# Oryza sativa Os02g0230100 Os02g0230100 protein

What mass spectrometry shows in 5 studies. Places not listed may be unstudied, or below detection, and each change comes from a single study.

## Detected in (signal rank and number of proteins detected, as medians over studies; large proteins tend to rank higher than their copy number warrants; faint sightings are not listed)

- seed — no. 1400 of 6000 (1 study)
- seedling — no. 2000 of 4200 (1 study)
- leaf — no. 3500 of 7500 (3 studies, 2600 to 4500)
- shoot (Oryza sativa with Rhizoctonia solani) — no. 2900 of 4300 (1 study)
- shoot — no. 2900 of 4300 (1 study)

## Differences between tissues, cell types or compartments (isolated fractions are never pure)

- seed vs leaf — Oryza sativa — 2.3x higher (n=3)